== Effect of C-terminal serine-to-alanine mutation on UBE2H interaction partners in human HEK293 cells ==

UBE2H carries an acidic C-terminal extension whose serines are phosphorylated by casein kinase 2, and the study proposes that these phosphates anchor the E2 to basic patches on the CTLH E3 ligase. Anti-FLAG immunoprecipitates from HEK293 cells expressing 3xFLAG-UBE2H with those serines changed to alanine were compared with immunoprecipitates of wild-type 3xFLAG-UBE2H.

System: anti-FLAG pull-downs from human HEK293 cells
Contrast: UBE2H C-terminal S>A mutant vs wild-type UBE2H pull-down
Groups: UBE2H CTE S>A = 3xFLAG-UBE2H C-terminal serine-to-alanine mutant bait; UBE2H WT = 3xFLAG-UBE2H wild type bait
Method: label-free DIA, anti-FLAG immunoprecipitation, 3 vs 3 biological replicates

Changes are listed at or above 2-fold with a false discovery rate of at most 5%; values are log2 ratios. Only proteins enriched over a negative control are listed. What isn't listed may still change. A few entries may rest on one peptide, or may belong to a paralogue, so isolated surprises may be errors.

Of 1789 proteins tested, none was higher and 17 lower in “UBE2H CTE S>A” than in “UBE2H WT”.

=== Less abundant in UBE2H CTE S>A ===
MAEA (E3 ubiquitin-protein transferase MAEA) — -7.1
ARMC8 (Armadillo repeat-containing protein 8) — -6.7
RANBP10 (Ran-binding protein 10) — -6.6
RANBP9 (Ran-binding protein 9) — -6.5
WDR26 (WD repeat-containing protein 26) — -6.4
MKLN1 (Muskelin) — -5.8
RMND5A (E3 ubiquitin-protein transferase RMND5A) — -5.5
GID8 (Glucose-induced degradation protein 8 homolog) — -5.4
YPEL5 (Protein yippee-like 5) — -5.3
PIP4K2C (Phosphatidylinositol 5-phosphate 4-kinase type-2 gamma) — -3.3
VWA8 (von Willebrand factor A domain-containing protein 8) — -3.0
NDUFS3 (NADH dehydrogenase [ubiquinone] iron-sulfur protein 3, mitochondrial) — -2.9
RMND5B (E3 ubiquitin-protein transferase RMND5B) — -2.7
PIP5K1A (Phosphatidylinositol 4-phosphate 5-kinase type-1 alpha) — -2.5
NDUFS2 (NADH dehydrogenase [ubiquinone] iron-sulfur protein 2, mitochondrial) — -2.5
TARS2 (Threonine--tRNA ligase, mitochondrial) — -2.3
PIP4K2B (Phosphatidylinositol 5-phosphate 4-kinase type-2 beta) — -1.9

The reduced partners are essentially the whole CTLH complex, namely MAEA, RMND5A, RMND5B, RANBP9, RANBP10, WDR26, ARMC8, MKLN1, GID8 and YPEL5, along with proteins that co-purify with it, such as the kinases PIP4K2B, PIP4K2C and PIP5K1A. UBE2H itself is not among the reduced proteins, so the loss of partners does not reflect less bait being recovered.